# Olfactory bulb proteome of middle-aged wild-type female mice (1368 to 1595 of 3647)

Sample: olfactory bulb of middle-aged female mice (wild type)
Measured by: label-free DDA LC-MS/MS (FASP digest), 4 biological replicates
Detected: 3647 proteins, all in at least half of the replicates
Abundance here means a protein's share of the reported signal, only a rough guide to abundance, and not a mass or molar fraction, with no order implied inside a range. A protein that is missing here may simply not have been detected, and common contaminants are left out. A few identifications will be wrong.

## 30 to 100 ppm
{"gene": "Acad8", "protein": "Isobutyryl-CoA dehydrogenase, mitochondrial"}
{"gene": "Acot2", "protein": "Acyl-coenzyme A thioesterase 2, mitochondrial"}
{"gene": "Acsf2", "protein": "Medium-chain acyl-CoA ligase ACSF2, mitochondrial"}
{"gene": "Actn1", "protein": "Alpha-actinin-1"}
{"gene": "Actn2", "protein": "Alpha-actinin-2"}
{"gene": "Actr10", "protein": "Actin-related protein 10"}
{"gene": "Adarb1", "protein": "Double-stranded RNA-specific editase 1"}
{"gene": "Adcyap1r1", "protein": "Pituitary adenylate cyclase-activating polypeptide type I receptor"}
{"gene": "Ado", "protein": "2-aminoethanethiol dioxygenase"}
{"gene": "Agap3", "protein": "Arf-GAP with GTPase, ANK repeat and PH domain-containing protein 3"}
{"gene": "Ago2", "protein": "Protein argonaute-2"}
{"gene": "Ahsa1", "protein": "Activator of 90 kDa heat shock protein ATPase homolog 1"}
{"gene": "Ajm1", "protein": "Apical junction component 1 homolog"}
{"gene": "Akap10", "protein": "A-kinase anchor protein 10, mitochondrial"}
{"gene": "Ap2s1", "protein": "AP-2 complex subunit sigma"}
{"gene": "Apbb1", "protein": "Amyloid beta precursor protein binding family B member 1"}
{"gene": "Apc", "protein": "Adenomatous polyposis coli protein"}
{"gene": "Apeh", "protein": "Acylamino-acid-releasing enzyme"}
{"gene": "Arhgef7", "protein": "Rho guanine nucleotide exchange factor 7"}
{"gene": "Aspa", "protein": "Aspartoacylase"}
{"gene": "Atad1", "protein": "Outer mitochondrial transmembrane helix translocase"}
{"gene": "Atl2", "protein": "Atlastin-2"}
{"gene": "Atp6ap2", "protein": "Renin receptor"}
{"gene": "Bag6", "protein": "Large proline-rich protein BAG6"}
{"gene": "Bcat1", "protein": "Branched-chain-amino-acid aminotransferase, cytosolic"}
{"gene": "Bcr", "protein": "Breakpoint cluster region protein"}
{"gene": "Bin1", "protein": "Myc box-dependent-interacting protein 1"}
{"gene": "Blvrb", "protein": "Flavin reductase (NADPH)"}
{"gene": "Brsk2", "protein": "Serine/threonine-protein kinase BRSK2"}
{"gene": "Btbd8", "protein": "BTB/POZ domain-containing protein 8"}
{"gene": "C1qc", "protein": "Complement C1q subcomponent subunit C"}
{"gene": "C1qtnf4", "protein": "Complement C1q tumor necrosis factor-related protein 4"}
{"gene": "Cad", "protein": "Multifunctional protein CAD"}
{"gene": "Chmp1a", "protein": "Charged multivesicular body protein 1a"}
{"gene": "Chmp2a", "protein": "Charged multivesicular body protein 2a"}
{"gene": "Cldn11", "protein": "Claudin-11"}
{"gene": "Clvs1", "protein": "Clavesin-1"}
{"gene": "Cmas", "protein": "N-acylneuraminate cytidylyltransferase"}
{"gene": "Cnrip1", "protein": "CB1 cannabinoid receptor-interacting protein 1"}
{"gene": "Cntn2", "protein": "Contactin-2"}
{"gene": "Coq9", "protein": "Ubiquinone biosynthesis protein COQ9, mitochondrial"}
{"gene": "Cpne1", "protein": "Copine-1"}
{"gene": "Creld1", "protein": "Protein disulfide isomerase Creld1"}
{"gene": "Crtc1", "protein": "CREB-regulated transcription coactivator 1"}
{"gene": "Crym", "protein": "Ketimine reductase mu-crystallin"}
{"gene": "Csnk1a1", "protein": "Casein kinase I isoform alpha"}
{"gene": "Cstf2", "protein": "Cleavage stimulation factor subunit 2"}
{"gene": "Cul1", "protein": "Cullin-1"}
{"gene": "Cuta", "protein": "Protein CutA"}
{"gene": "Cyb5b", "protein": "Cytochrome b5 type B"}
{"gene": "D430041D05Rik", "protein": "RIKEN cDNA D430041D05 gene"}
{"gene": "Ddost", "protein": "Dolichyl-diphosphooligosaccharide--protein glycosyltransferase 48 kDa subunit"}
{"gene": "Ddx42", "protein": "ATP-dependent RNA helicase DDX42"}
{"gene": "Decr1", "protein": "2,4-dienoyl-CoA reductase [(3E)-enoyl-CoA-producing], mitochondrial"}
{"gene": "Dgkd", "protein": "Diacylglycerol kinase delta"}
{"gene": "Dhrs1", "protein": "Dehydrogenase/reductase SDR family member 1"}
{"gene": "Dlgap4", "protein": "Disks large-associated protein 4"}
{"gene": "Dnaja1", "protein": "DnaJ homolog subfamily A member 1"}
{"gene": "Dock4", "protein": "Dedicator of cytokinesis protein 4"}
{"gene": "Dpp3", "protein": "Dipeptidyl peptidase 3"}
{"gene": "Dync1i1", "protein": "Cytoplasmic dynein 1 intermediate chain 1"}
{"gene": "Eef1e1", "protein": "Eukaryotic translation elongation factor 1 epsilon-1"}
{"gene": "Eif2b5", "protein": "Translation initiation factor eIF2B subunit epsilon"}
{"gene": "Eif2s3x", "protein": "Eukaryotic translation initiation factor 2 subunit 3, X-linked"}
{"gene": "Eif3i", "protein": "Eukaryotic translation initiation factor 3 subunit I"}
{"gene": "Eif3m", "protein": "Eukaryotic translation initiation factor 3 subunit M"}
{"gene": "Emd", "protein": "Emerin"}
{"gene": "Epdr1", "protein": "Mammalian ependymin-related protein 1"}
{"gene": "Ephx2", "protein": "Bifunctional epoxide hydrolase 2"}
{"gene": "Epm2aip1", "protein": "EPM2A-interacting protein 1"}
{"gene": "Exoc4", "protein": "Exocyst complex component 4"}
{"gene": "Fbxo41", "protein": "F-box only protein 41"}
{"gene": "Fdps", "protein": "Farnesyl pyrophosphate synthase"}
{"gene": "Fech", "protein": "Ferrochelatase, mitochondrial"}
{"gene": "Fgf1", "protein": "Fibroblast growth factor 1"}
{"gene": "Fmr1", "protein": "Fragile X messenger ribonucleoprotein 1"}
{"gene": "Fnbp1", "protein": "Formin-binding protein 1"}
{"gene": "Gas7", "protein": "Growth arrest-specific protein 7"}
{"gene": "Gatad2b", "protein": "Transcriptional repressor p66-beta"}
{"gene": "Gbe1", "protein": "1,4-alpha-glucan-branching enzyme"}
{"gene": "Gbf1", "protein": "Golgi-specific brefeldin A-resistance guanine nucleotide exchange factor 1"}
{"gene": "Gclm", "protein": "Glutamate--cysteine ligase regulatory subunit"}
{"gene": "Ggt7", "protein": "Glutathione hydrolase 7"}
{"gene": "Gnb4", "protein": "Guanine nucleotide-binding protein subunit beta-4"}
{"gene": "Grhpr", "protein": "Glyoxylate reductase/hydroxypyruvate reductase"}
{"gene": "Grin1", "protein": "Glutamate receptor ionotropic, NMDA 1"}
{"gene": "Grk2", "protein": "Beta-adrenergic receptor kinase 1"}
{"gene": "Gsn", "protein": "Gelsolin"}
{"gene": "Gspt1/Gspt2", "protein": "Eukaryotic peptide chain release factor GTP-binding subunit ERF3A"}
{"gene": "Habp4", "protein": "Intracellular hyaluronan-binding protein 4"}
{"gene": "Hars1", "protein": "Histidine--tRNA ligase, cytoplasmic"}
{"gene": "Hcn2", "protein": "Potassium/sodium hyperpolarization-activated cyclic nucleotide-gated channel 2"}
{"gene": "Hdac2/Hdac1", "protein": "Histone deacetylase 2"}
{"gene": "Hdgfl3", "protein": "Hepatoma-derived growth factor-related protein 3"}
{"gene": "Hexb", "protein": "Beta-hexosaminidase subunit beta"}
{"gene": "Hmga1", "protein": "High mobility group protein HMG-I/HMG-Y"}
{"gene": "Hmgcs2", "protein": "Hydroxymethylglutaryl-CoA synthase, mitochondrial"}
{"gene": "Hsd17b8", "protein": "(3R)-3-hydroxyacyl-CoA dehydrogenase"}
{"gene": "Hspa1a/Hspa1b", "protein": "Heat shock 70 kDa protein 1A"}
{"gene": "Ighg2c", "protein": "Ig gamma-2A chain C region secreted form"}
{"gene": "Igsf3", "protein": "Immunoglobulin superfamily member 3"}
{"gene": "Ildr2", "protein": "Immunoglobulin-like domain-containing receptor 2"}
{"gene": "Ipo5", "protein": "Importin-5"}
{"gene": "Irf2bpl", "protein": "Probable E3 ubiquitin-protein ligase IRF2BPL"}
{"gene": "Kirrel2", "protein": "Kin of IRRE-like protein 2"}
{"gene": "Kpna4", "protein": "Importin subunit alpha-3"}
{"gene": "Lgalsl", "protein": "Galectin-related protein"}
{"gene": "Lin7a", "protein": "Protein lin-7 homolog A"}
{"gene": "Lrpprc", "protein": "Leucine-rich PPR motif-containing protein, mitochondrial"}
{"gene": "Lsm3", "protein": "U6 snRNA-associated Sm-like protein LSm3"}
{"gene": "Lysmd1", "protein": "LysM and putative peptidoglycan-binding domain-containing protein 1"}
{"gene": "Lztfl1", "protein": "Leucine zipper transcription factor-like protein 1"}
{"gene": "Maoa", "protein": "Amine oxidase [flavin-containing] A"}
{"gene": "Mapkap1", "protein": "Target of rapamycin complex 2 subunit MAPKAP1"}
{"gene": "Mark1", "protein": "Serine/threonine-protein kinase MARK1"}
{"gene": "Mars1", "protein": "Methionine--tRNA ligase, cytoplasmic"}
{"gene": "Msn", "protein": "Moesin"}
{"gene": "Mta2", "protein": "Metastasis-associated protein MTA2"}
{"gene": "Mtmr9", "protein": "Myotubularin-related protein 9"}
{"gene": "Myo1c", "protein": "Unconventional myosin-Ic"}
{"gene": "Nagk", "protein": "N-acetyl-D-glucosamine kinase"}
{"gene": "Naxe", "protein": "NAD(P)H-hydrate epimerase"}
{"gene": "Nceh1", "protein": "Neutral cholesterol ester hydrolase 1"}
{"gene": "Ndufb3", "protein": "NADH dehydrogenase [ubiquinone] 1 beta subcomplex subunit 3"}
{"gene": "Necab2", "protein": "N-terminal EF-hand calcium-binding protein 2"}
{"gene": "Neo1", "protein": "Neogenin"}
{"gene": "Nid1", "protein": "Nidogen-1"}
{"gene": "Nrn1l", "protein": "Neuritin-like protein"}
{"gene": "Nudt9", "protein": "ADP-ribose pyrophosphatase, mitochondrial"}
{"gene": "Osbp", "protein": "Oxysterol-binding protein 1"}
{"gene": "Pcdh17", "protein": "Protocadherin 17"}
{"gene": "Pde2a", "protein": "cGMP-dependent 3',5'-cyclic phosphodiesterase"}
{"gene": "Pdlim5", "protein": "PDZ and LIM domain protein 5"}
{"gene": "Pea15", "protein": "Astrocytic phosphoprotein PEA-15"}
{"gene": "Pfn1", "protein": "Profilin-1"}
{"gene": "Pgm3", "protein": "Phosphoacetylglucosamine mutase"}
{"gene": "Pi4ka", "protein": "Phosphatidylinositol 4-kinase alpha"}
{"gene": "Pip4k2c", "protein": "Phosphatidylinositol 5-phosphate 4-kinase type-2 gamma"}
{"gene": "Pitpnm3", "protein": "Membrane-associated phosphatidylinositol transfer protein 3"}
{"gene": "Pitrm1", "protein": "Presequence protease, mitochondrial"}
{"gene": "Plcb3", "protein": "1-phosphatidylinositol 4,5-bisphosphate phosphodiesterase beta-3"}
{"gene": "Plch2", "protein": "1-phosphatidylinositol 4,5-bisphosphate phosphodiesterase eta-2"}
{"gene": "Plin3", "protein": "Perilipin-3"}
{"gene": "Plppr3", "protein": "Phospholipid phosphatase-related protein type 3"}
{"gene": "Plxna4", "protein": "Plexin-A4"}
{"gene": "Pmm1", "protein": "Phosphomannomutase 1"}
{"gene": "Pmm2", "protein": "Phosphomannomutase 2"}
{"gene": "Pnn", "protein": "Pinin"}
{"gene": "Ppm1g", "protein": "Protein phosphatase 1G"}
{"gene": "Ppp1r12b", "protein": "Protein phosphatase 1 regulatory subunit 12B"}
{"gene": "Ppp2r5d", "protein": "Serine/threonine-protein phosphatase 2A 56 kDa regulatory subunit"}
{"gene": "Pptc7", "protein": "Protein phosphatase PTC7 homolog"}
{"gene": "Prkar2b", "protein": "cAMP-dependent protein kinase type II-beta regulatory subunit"}
{"gene": "Prkcsh", "protein": "Glucosidase 2 subunit beta"}
{"gene": "Prpsap2", "protein": "Phosphoribosyl pyrophosphate synthase-associated protein 2"}
{"gene": "Psmb5", "protein": "Proteasome subunit beta type-5"}
{"gene": "Psmb7", "protein": "Proteasome subunit beta type-7"}
{"gene": "Psmd3", "protein": "26S proteasome non-ATPase regulatory subunit 3"}
{"gene": "Psph", "protein": "Phosphoserine phosphatase"}
{"gene": "Ptbp2", "protein": "Polypyrimidine tract-binding protein 2"}
{"gene": "Ptgds", "protein": "Prostaglandin-H2 D-isomerase"}
{"gene": "Ptges2", "protein": "Prostaglandin E synthase 2"}
{"gene": "Pym1", "protein": "Partner of Y14 and mago"}
{"gene": "Q91V76", "protein": "Ester hydrolase C11orf54 homolog"}
{"gene": "Qars1", "protein": "Glutamine--tRNA ligase"}
{"gene": "Rab21", "protein": "Ras-related protein Rab-21"}
{"gene": "Rab8b", "protein": "Ras-related protein Rab-8B"}
{"gene": "Rabgap1l", "protein": "Rab GTPase-activating protein 1-like"}
{"gene": "Rap1a", "protein": "Ras-related protein Rap-1A"}
{"gene": "Rbbp4", "protein": "Histone-binding protein RBBP4"}
{"gene": "Rbmx", "protein": "RNA-binding motif protein, X chromosome"}
{"gene": "Rdh14", "protein": "Retinol dehydrogenase 14"}
{"gene": "Relch", "protein": "RAB11-binding protein RELCH"}
{"gene": "Rhot1", "protein": "Mitochondrial Rho GTPase 1"}
{"gene": "Rnps1", "protein": "RNA-binding protein with serine-rich domain 1"}
{"gene": "Rpl32", "protein": "Large ribosomal subunit protein eL32"}
{"gene": "Rpl37a", "protein": "Large ribosomal subunit protein eL43"}
{"gene": "Rps4x", "protein": "Small ribosomal subunit protein eS4"}
{"gene": "Ruvbl2", "protein": "RuvB-like 2"}
{"gene": "Scn2a", "protein": "Sodium channel protein type 2 subunit alpha"}
{"gene": "Sec62", "protein": "Translocation protein SEC62"}
{"gene": "Setd7", "protein": "Histone-lysine N-methyltransferase SETD7"}
{"gene": "Sf3a1", "protein": "Splicing factor 3A subunit 1"}
{"gene": "Sf3b2", "protein": "Splicing factor 3B subunit 2"}
{"gene": "Sgsm1", "protein": "Small G protein signaling modulator 1"}
{"gene": "Slc4a10", "protein": "Sodium-driven chloride bicarbonate exchanger"}
{"gene": "Slc7a5", "protein": "Large neutral amino acids transporter small subunit 1"}
{"gene": "Slc9a1", "protein": "Sodium/hydrogen exchanger 1"}
{"gene": "Smc3", "protein": "Structural maintenance of chromosomes protein 3"}
{"gene": "Snap47", "protein": "Synaptosomal-associated protein 47"}
{"gene": "Snrnp70", "protein": "U1 small nuclear ribonucleoprotein 70 kDa"}
{"gene": "Snu13", "protein": "NHP2-like protein 1"}
{"gene": "Spag9", "protein": "C-Jun-amino-terminal kinase-interacting protein 4"}
{"gene": "Srgap2", "protein": "SLIT-ROBO Rho GTPase-activating protein 2"}
{"gene": "Srgap3", "protein": "SLIT-ROBO Rho GTPase-activating protein 3"}
{"gene": "Srrt", "protein": "Serrate RNA effector molecule homolog"}
{"gene": "Stard10", "protein": "START domain-containing protein 10"}
{"gene": "Stk39", "protein": "STE20/SPS1-related proline-alanine-rich protein kinase"}
{"gene": "Stub1", "protein": "E3 ubiquitin-protein ligase CHIP"}
{"gene": "Stxbp5l", "protein": "Syntaxin-binding protein 5-like"}
{"gene": "Sult1d1", "protein": "Sulfotransferase 1 family member D1"}
{"gene": "Svop", "protein": "Synaptic vesicle 2-related protein"}
{"gene": "Syt7", "protein": "Synaptotagmin-7"}
{"gene": "Tbcb", "protein": "Tubulin-folding cofactor B"}
{"gene": "Timm50", "protein": "Mitochondrial import inner membrane translocase subunit TIM50"}
{"gene": "Tp53bp1", "protein": "TP53-binding protein 1"}
{"gene": "Trappc3", "protein": "Trafficking protein particle complex subunit 3"}
{"gene": "Trmt112", "protein": "Multifunctional methyltransferase subunit TRM112-like protein"}
{"gene": "Tsn", "protein": "Translin"}
{"gene": "Tstd1", "protein": "Thiosulfate sulfurtransferase (rhodanese)-like domain containing 1"}
{"gene": "Txnl1", "protein": "Thioredoxin-like protein 1"}
{"gene": "Txnrd2", "protein": "Thioredoxin reductase 2, mitochondrial"}
{"gene": "U2af1", "protein": "Splicing factor U2AF 35 kDa subunit"}
{"gene": "U2af2", "protein": "Splicing factor U2AF 65 kDa subunit"}
{"gene": "Ubap2l", "protein": "Ubiquitin-associated protein 2-like"}
{"gene": "Ube2d3", "protein": "Ubiquitin-conjugating enzyme E2 D3"}
{"gene": "Ubr4", "protein": "E3 ubiquitin-protein ligase UBR4"}
{"gene": "Upf1", "protein": "Regulator of nonsense transcripts 1"}
{"gene": "Vamp3", "protein": "Vesicle-associated membrane protein 3"}
{"gene": "Wasf1", "protein": "Actin-binding protein WASF1"}
{"gene": "Wbp11", "protein": "WW domain-binding protein 11"}
{"gene": "Wdr37", "protein": "WD repeat-containing protein 37"}
{"gene": "Zc3h14", "protein": "Zinc finger CCCH domain-containing protein 14"}
{"gene": "Zdhhc5", "protein": "Palmitoyltransferase ZDHHC5"}
{"gene": "Zfr", "protein": "Zinc finger RNA-binding protein"}
{"gene": "Znf428", "protein": "Zinc finger protein 428"}
{"gene": "Znrd2", "protein": "Protein ZNRD2"}
{"gene": "Zyx", "protein": "Zyxin"}